**Eukaryotic translation initiation factor 3 subunit C N-terminal domain-containing protein (A0A8V0X4N2), Gallus gallus**

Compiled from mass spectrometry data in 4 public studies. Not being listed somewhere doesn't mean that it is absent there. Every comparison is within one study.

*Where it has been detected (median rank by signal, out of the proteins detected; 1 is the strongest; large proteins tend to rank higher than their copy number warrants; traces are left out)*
  embryonic fibroblasts: rank 580 of 2300 (1 study)
  brain: rank 1300 of 6300 (1 study)
  DT40 cells: rank 1100 of 4100 (1 study)
  liver: rank 1600 of 5300 (1 study)